Tc00.1047053506739.200, protein-serine/threonine phosphatase in Trypanosoma cruzi

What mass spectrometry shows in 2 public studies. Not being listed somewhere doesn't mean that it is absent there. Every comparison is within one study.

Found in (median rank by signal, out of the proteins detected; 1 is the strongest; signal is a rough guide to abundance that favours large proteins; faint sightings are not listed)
epimastigotes: #1000 of 7500 (1 study)
amastigotes: #940 of 4700 (1 study)
cultured cells: #980 of 1900 (1 study)
trypomastigotes: #1600 of 3400 (1 study)